== Low- versus standard-quality irradiated mouse 3T3-J2 feeder layers: conditioned-medium proteins at 6 h ==

Irradiated 3T3-J2 mouse fibroblasts are the classic feeder layer for culturing epidermal keratinocyte stem cells, but feeder batches differ in how well they support stem cell expansion. Medium conditioned for 6 hours by low-quality feeder layers was compared with medium from standard-quality layers.

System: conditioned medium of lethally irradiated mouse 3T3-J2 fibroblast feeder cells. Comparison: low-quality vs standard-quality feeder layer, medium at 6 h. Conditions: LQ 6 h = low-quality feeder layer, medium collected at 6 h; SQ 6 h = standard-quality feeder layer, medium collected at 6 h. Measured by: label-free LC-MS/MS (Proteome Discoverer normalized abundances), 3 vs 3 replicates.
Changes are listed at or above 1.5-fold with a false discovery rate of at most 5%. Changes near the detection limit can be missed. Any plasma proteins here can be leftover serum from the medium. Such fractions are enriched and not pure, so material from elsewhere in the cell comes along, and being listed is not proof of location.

Of 963 proteins tested, 185 were higher and 189 lower in “LQ 6 h” than in “SQ 6 h”.

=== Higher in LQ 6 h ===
symbol,fold_change,consistent_replicates,q
Timp1,75-fold,3/3,9e-06
Spon2,62-fold,3/3,0.0009
Cxcl5,59-fold,3/3,1e-05
Loxl3,24-fold,3/3,1e-05
Tnc,19-fold,3/3,2e-05
Ecm1,18-fold,3/3,3e-06
Nid1,16-fold,3/3,4e-06
Tfrc,11-fold,3/3,0.0006
Il1rl1,11-fold,3/3,2e-05
Tsku,10-fold,3/3,0.002
Ssc5d,9.2-fold,3/3,0.0003
Slpi,9-fold,3/3,0.0001
Gpc1,8.9-fold,3/3,4e-05
Igfbp6,8.5-fold,3/3,0.0001
Adss2,8.2-fold,3/3,0.0004
Prss23,7.7-fold,3/3,0.0001
Sod3,7.3-fold,3/3,0.0002
Cant1,7.3-fold,3/3,0.01
Ccl2,6.9-fold,3/3,3e-05
Ltbp2,6.7-fold,3/3,0.0006
Lgals1,6.6-fold,3/3,8e-05
Cmpk1,6.6-fold,3/3,0.002
Gmfb,6.4-fold,3/3,0.02
Crtap,6.3-fold,3/3,0.001
Col12a1,5.8-fold,3/3,3e-05
Fbln5,5.6-fold,3/3,9e-05
Adam10,5.6-fold,3/3,0.0007
Ltbp1,5.6-fold,3/3,4e-05
Ptx3,5.6-fold,3/3,0.0001
Elob,5.4-fold,3/3,0.0007
Ilf3,5.2-fold,3/3,0.003
Emilin1,5.1-fold,3/3,4e-05
Rps23,5-fold,3/3,0.006
Loxl1,5-fold,3/3,0.002
Igfbp7,4.9-fold,3/3,4e-05
Fbn1,4.8-fold,3/3,9e-05
Col1a2,4.8-fold,3/3,4e-05
Fstl1,4.7-fold,3/3,0.0008
Tinagl1,4.6-fold,3/3,0.006
Efemp2,4.4-fold,3/3,4e-05
Sparc,4.4-fold,3/3,0.0003
Serpinh1,4.2-fold,3/3,0.0004
Col6a2,4.2-fold,3/3,4e-05
Ext2,4.2-fold,3/3,0.004
Col6a1,4.1-fold,3/3,4e-05
Lgals3bp,4.1-fold,3/3,0.0002
Col1a1,4-fold,3/3,6e-05
Sdc4,4-fold,3/3,5e-05
Cpe,3.9-fold,3/3,6e-05
Cd44,3.9-fold,3/3,0.03
Pcolce,3.9-fold,3/3,9e-05
Atox1,3.9-fold,3/3,0.001
Manf,3.7-fold,3/3,0.004
P10404,3.7-fold,3/3,0.005
Efemp1,3.7-fold,3/3,0.0004
Cst3,3.7-fold,3/3,9e-05
Lsm8,3.6-fold,3/3,0.005
Gba1,3.6-fold,3/3,0.01
Olfml2b,3.6-fold,3/3,0.0009
Ncam1,3.6-fold,3/3,0.01
Masp1,3.5-fold,3/3,0.007
Sdf4,3.5-fold,3/3,0.001
Cad,3.5-fold,3/3,0.0004
B4galt1,3.5-fold,3/3,0.005
Impdh2,3.4-fold,3/3,0.006
Ada,3.4-fold,3/3,0.02
Colec12,3.4-fold,3/3,0.02
Mgat2,3.4-fold,3/3,0.004
Col2a1,3.2-fold,3/3,0.0003
Cnpy2,3.2-fold,3/3,0.002
Rnase4,3.2-fold,3/3,0.01
Srsf6,3.1-fold,3/3,0.004
Col5a1,3.1-fold,3/3,0.0002
Ctsl,3.1-fold,3/3,0.005
Cp,3.1-fold,3/3,0.001
Hspg2,3-fold,3/3,0.0004
Serpinf1,3-fold,3/3,0.0004
Sh3bgrl,3-fold,3/3,0.02
Olfml3,3-fold,3/3,0.03
Pltp,3-fold,3/3,0.0007
Ppa1,2.9-fold,3/3,0.03
Clstn1,2.9-fold,3/3,0.0006
Ppib,2.8-fold,3/3,0.0004
Eloc,2.8-fold,3/3,0.03
Man2a1,2.7-fold,3/3,0.02
Lamc1,2.7-fold,3/3,0.0005
Rps12,2.7-fold,3/3,0.02
Nucb1,2.7-fold,3/3,0.002
Ppic,2.7-fold,3/3,0.001
Pros1,2.7-fold,3/3,0.0006
Cd109,2.7-fold,3/3,0.002
Eif3d,2.7-fold,3/3,0.02
Qsox1,2.6-fold,3/3,0.001
Psat1,2.6-fold,3/3,0.003
Bgn,2.6-fold,3/3,0.002
Vasn,2.6-fold,3/3,0.002
Ddah1,2.6-fold,3/3,0.03
Fbln2,2.6-fold,3/3,0.001
Adamts2,2.5-fold,3/3,0.007
Acp1,2.5-fold,3/3,0.02
Aebp1,2.5-fold,3/3,0.001
Sdcbp,2.5-fold,3/3,0.01
Atp6ap2,2.5-fold,3/3,0.04
Col3a1,2.4-fold,3/3,0.0006
Cbx3,2.4-fold,3/3,0.003
Tcp1,2.4-fold,3/3,0.002
Lox,2.4-fold,3/3,0.003
Kars1,2.4-fold,3/3,0.003
Lgals3,2.4-fold,3/3,0.04
Hnrnph1,2.4-fold,3/3,0.02
Kpna3,2.3-fold,3/3,0.04
Vcam1,2.3-fold,3/3,0.002
Timp2,2.3-fold,3/3,0.001
Igfbp4,2.3-fold,3/3,0.002
Fst,2.3-fold,3/3,0.01
Acly,2.2-fold,3/3,0.001
Mtpn,2.2-fold,3/3,0.009
Fscn1,2.2-fold,3/3,0.001
Thbs2,2.2-fold,3/3,0.005
Dclk1,2.2-fold,3/3,0.007
Tfpi,2.1-fold,3/3,0.04
Cdh11,2.1-fold,3/3,0.01
Nenf,2.1-fold,3/3,0.01
Dag1,2.1-fold,3/3,0.01
Pxdn,2.1-fold,3/3,0.005
Cdh2,2.1-fold,3/3,0.007
Api5,2.1-fold,3/3,0.009
Pam,2-fold,3/3,0.009
Agrn,2-fold,3/3,0.006
Pcna,2-fold,3/3,0.02
Psmb6,2-fold,3/3,0.02
Tpt1,2-fold,3/3,0.03
Matn2,2-fold,3/3,0.03
Ptk7,2-fold,3/3,0.02
Lama4,2-fold,3/3,0.006
App,1.9-fold,3/3,0.005
Postn,1.9-fold,3/3,0.003
Wdr1,1.9-fold,3/3,0.04
Sumo2,1.9-fold,3/3,0.03
Tgfbr3,1.9-fold,3/3,0.01
Rps28,1.9-fold,3/3,0.01
Rps27a,1.9-fold,3/3,0.009
Ddt,1.9-fold,3/3,0.05
Fn1,1.9-fold,3/3,0.005
Dbi,1.9-fold,3/3,0.04
Lrp1,1.8-fold,3/3,0.01
Acat2,1.8-fold,3/3,0.01
H2-D1,1.8-fold,3/3,0.02
Vcan,1.8-fold,3/3,0.008
Oaf,1.8-fold,3/3,0.02
Eif5a,1.8-fold,3/3,0.01
Ncl,1.8-fold,3/3,0.006
Coro1c,1.8-fold,3/3,0.03
Impa1,1.8-fold,3/3,0.02
Cd248,1.8-fold,3/3,0.05
Eif3c,1.8-fold,3/3,0.05
Prdx1,1.7-fold,3/3,0.004
Ganab,1.7-fold,3/3,0.007
Lcn2,1.7-fold,3/3,0.02
Fasn,1.7-fold,3/3,0.006
Srsf2,1.7-fold,3/3,0.007
Fbln1,1.7-fold,3/3,0.03
Arhgdia,1.7-fold,3/3,0.04
Ube2l3,1.7-fold,3/3,0.03
Slit3,1.7-fold,3/3,0.02
Calu,1.7-fold,3/3,0.006
Acta2,1.6-fold,3/3,0.04
Eif6,1.6-fold,3/3,0.04
Blvrb,1.6-fold,3/3,0.04
Pebp1,1.6-fold,3/3,0.02
Dpp3,1.6-fold,3/3,0.03
Rad23b,1.6-fold,3/3,0.03
Mtap,1.6-fold,3/3,0.02
Nqo1,1.6-fold,3/3,0.02
Hnrnpa2b1,1.6-fold,3/3,0.04
Eef2,1.5-fold,3/3,0.01
Cd81,1.5-fold,3/3,0.03

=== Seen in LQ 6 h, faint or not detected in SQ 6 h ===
gene,replicates_detected
Spp1,3/3
Ubxn1,3/3
Serpine2,3/3
Stc1,3/3
Ltbp3,3/3
Igsf8,3/3
Col11a1,3/3
Adam9,3/3

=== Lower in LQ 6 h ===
symbol,fold_change,consistent_replicates,q
H1-4,39-fold,2/2,4e-05
Vdac1,27-fold,2/2,0.0001
Vwa5a,17-fold,2/2,0.0003
H1-2,14-fold,3/3,2e-05
Idh2,13-fold,3/3,3e-05
Apod,13-fold,3/3,4e-06
Pdcd5,11-fold,3/3,0.0001
Ephx1,11-fold,2/2,0.02
Glud1,10-fold,3/3,2e-05
Ckap4,9.7-fold,2/2,0.0004
Tmem106b,9.5-fold,3/3,7e-05
H2ac7,9.4-fold,3/3,4e-05
H2bc7,9.4-fold,3/3,1e-05
H3-5,8.6-fold,3/3,1e-05
Slc25a4,8.3-fold,3/3,0.0004
Hnrnpu,8-fold,3/3,8e-05
Aqp1,7.7-fold,2/2,0.0004
Xdh,7.6-fold,2/2,0.0009
Dld,7.5-fold,3/3,0.002
Blmh,7.3-fold,3/3,0.0007
Septin9,7.3-fold,3/3,0.007
Lnpep,7.3-fold,2/2,0.001
H4c1,7.1-fold,3/3,4e-05
Cav1,7-fold,3/3,4e-05
Gnb1,7-fold,3/3,0.003
Capn2,6.7-fold,3/3,0.001
Arf4,6.3-fold,2/2,0.002
Plpp3,6.3-fold,3/3,0.01
Slc25a5,5.9-fold,3/3,0.008
Hnrnpm,5.6-fold,3/3,0.004
Eprs1,5.4-fold,2/2,0.003
Atp6v1a,5.4-fold,2/2,0.007
Sf3b1,5.3-fold,2/2,0.02
Nampt,5.2-fold,3/3,0.004
Ppp3ca,5.2-fold,2/2,0.005
Gsdma,4.9-fold,3/3,0.04
Svep1,4.8-fold,3/3,0.0007
Rpl23a,4.7-fold,3/3,0.004
Gnai2,4.5-fold,3/3,0.0007
Atp5f1b,4.5-fold,3/3,0.0004
Clic4,4.4-fold,2/2,0.01
Arsa,4.3-fold,3/3,0.002
Canx,4.3-fold,3/3,0.0009
Myadm,4.2-fold,3/3,0.006
Mri1,4.1-fold,2/2,0.04
Pttg1ip,4.1-fold,3/3,0.002
Atp5f1a,4.1-fold,3/3,0.002
Lamp2,4-fold,3/3,9e-05
H6pd,4-fold,3/3,0.02
Dsp,4-fold,3/3,0.02
Cavin1,3.8-fold,3/3,0.0001
Rpl22,3.7-fold,3/3,0.007
Tnks1bp1,3.7-fold,3/3,0.003
Tufm,3.6-fold,3/3,0.008
Oxct1,3.6-fold,3/3,0.006
Pnp,3.6-fold,3/3,0.002
Rbm3,3.6-fold,3/3,0.003
Dcxr,3.4-fold,3/3,0.03
Rab5c,3.4-fold,3/3,0.01
Ass1,3.3-fold,3/3,0.004
Myo1c,3.3-fold,3/3,0.0005
Rpl31,3.3-fold,3/3,0.003
Vat1,3.3-fold,3/3,0.001
Gclc,3.3-fold,3/3,0.006
Sod2,3.3-fold,3/3,0.0007
Ugdh,3.3-fold,3/3,0.0007
Atp1a1,3.2-fold,3/3,0.0004
Gstm1,3.2-fold,3/3,0.004
Ptbp1,3.1-fold,3/3,0.01
Actr3,3.1-fold,3/3,0.005
Cndp2,3-fold,3/3,0.01
Rhoa,3-fold,3/3,0.02
Xpnpep1,3-fold,3/3,0.008
Ipo5,3-fold,3/3,0.04
Dctn1,2.9-fold,3/3,0.04
Gnao1,2.9-fold,3/3,0.003
Lamp1,2.8-fold,3/3,0.001
Myof,2.8-fold,3/3,0.0005
Gng12,2.8-fold,3/3,0.002
Dync1h1,2.8-fold,3/3,0.001
Gla,2.8-fold,3/3,0.005
Fh,2.7-fold,3/3,0.006
P4ha2,2.7-fold,3/3,0.007
Ap2m1,2.7-fold,3/3,0.01
Got2,2.7-fold,3/3,0.0004
Atp2b1,2.7-fold,2/2,0.02
Map4,2.7-fold,3/3,0.02
Rcn2,2.6-fold,3/3,0.01
Agt,2.6-fold,3/3,0.05
Slc3a2,2.6-fold,3/3,0.002
Ifitm2,2.6-fold,3/3,0.006
Cttn,2.6-fold,3/3,0.01
Cd63,2.6-fold,3/3,0.0007
Rpl11,2.5-fold,3/3,0.005
Glod4,2.5-fold,3/3,0.003
Rpl35,2.5-fold,2/2,0.03
Anxa4,2.5-fold,3/3,0.001
Anxa2,2.5-fold,3/3,0.0003
Cs,2.4-fold,3/3,0.002
Cpped1,2.4-fold,3/3,0.03
Rps5,2.4-fold,3/3,0.03
Pcbp1,2.4-fold,3/3,0.01
Hspa9,2.4-fold,3/3,0.003
Gstp1,2.3-fold,3/3,0.003
Q91V76,2.3-fold,3/3,0.03
Rab7a,2.3-fold,3/3,0.002
Sptbn1,2.3-fold,3/3,0.002
Mdh2,2.2-fold,3/3,0.002
Plbd2,2.2-fold,3/3,0.01
Prdx3,2.2-fold,3/3,0.002
Ctla2a,2.2-fold,3/3,0.03
Gapdh,2.2-fold,3/3,0.001
Rac1,2.2-fold,3/3,0.003
Anxa1,2.2-fold,3/3,0.001
Prdx5,2.2-fold,3/3,0.005
Oat,2.1-fold,3/3,0.009
Pik3ip1,2.1-fold,3/3,0.04
Scara5,2.1-fold,3/3,0.03
Iqgap1,2.1-fold,3/3,0.01
Thbs1,2.1-fold,3/3,0.01
Steap3,2.1-fold,3/3,0.02
Gns,2.1-fold,3/3,0.009
Ppp2r1a,2.1-fold,3/3,0.02
Rras,2.1-fold,3/3,0.04
Clic1,2-fold,3/3,0.02
Hmga2,2-fold,3/3,0.004
Cyb5r3,2-fold,3/3,0.007
Chmp4b,2-fold,3/3,0.03
Marcks,2-fold,3/3,0.003
Rps19,2-fold,3/3,0.03
Plec,2-fold,3/3,0.002
Mmp2,1.9-fold,3/3,0.002
Itgb1,1.9-fold,3/3,0.01
Pdia4,1.9-fold,3/3,0.005
Naxe,1.9-fold,3/3,0.04
Myh10,1.9-fold,3/3,0.02
Hexb,1.9-fold,3/3,0.03
Septin2,1.9-fold,3/3,0.01
Rab1a,1.8-fold,3/3,0.02
Ap2b1,1.8-fold,3/3,0.03
Gnb2,1.8-fold,3/3,0.007
Myl12b,1.8-fold,3/3,0.03
Epdr1,1.8-fold,3/3,0.03
Pdxk,1.8-fold,3/3,0.05
C3,1.8-fold,3/3,0.005
Rap1b,1.8-fold,3/3,0.003
Psap,1.8-fold,3/3,0.003
Npepps,1.8-fold,3/3,0.008
Shmt2,1.8-fold,3/3,0.03
Idh1,1.8-fold,3/3,0.007
Rps9,1.7-fold,3/3,0.006
Rcn3,1.7-fold,3/3,0.04
Aco2,1.7-fold,3/3,0.02
Rps14,1.7-fold,3/3,0.03
Man2b1,1.7-fold,3/3,0.02
Rtn3,1.7-fold,3/3,0.03
Gda,1.7-fold,3/3,0.007
Hspd1,1.7-fold,3/3,0.007
Septin7,1.7-fold,3/3,0.02
Phgdh,1.6-fold,3/3,0.02
Niban2,1.6-fold,3/3,0.03
St13,1.6-fold,3/3,0.04
Nme2,1.6-fold,3/3,0.01
Rasa3,1.6-fold,3/3,0.05
Ywhaq,1.6-fold,3/3,0.04
S100a10,1.5-fold,3/3,0.01
Calr,1.5-fold,3/3,0.02
S100a11,1.5-fold,3/3,0.02
Calm2,1.5-fold,3/3,0.02

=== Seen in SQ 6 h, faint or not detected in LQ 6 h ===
gene,replicates_detected
H1-5,3/3
H1-3,3/3
H2az1,3/3
Vdac2,3/3
Acot9,3/3
Ap2a2,3/3
Scpep1,3/3
Ehd2,3/3
Rab10,3/3
Bsg,3/3
Khsrp,3/3
Phb1,3/3
Isg15,3/3
Atxn10,3/3
Rpn1,3/3
Lamb2,3/3
Tubb6,3/3
Aprt,3/3
Cd47,3/3
Shisa5,3/3

The low-quality medium is richer in secreted factors: the protease inhibitors Timp1 and Slpi, the chemokines Cxcl5 and Ccl2, and matrix proteins such as tenascin, nidogen-1, Ltbp1/2 and Loxl3. Together these resemble an inflammatory, matrix-remodelling secretory profile. The standard-quality medium holds more histones and mitochondrial proteins (VDAC1/2, Idh2, Glud1, ADP/ATP translocases), which points to greater release of intracellular content from those cells.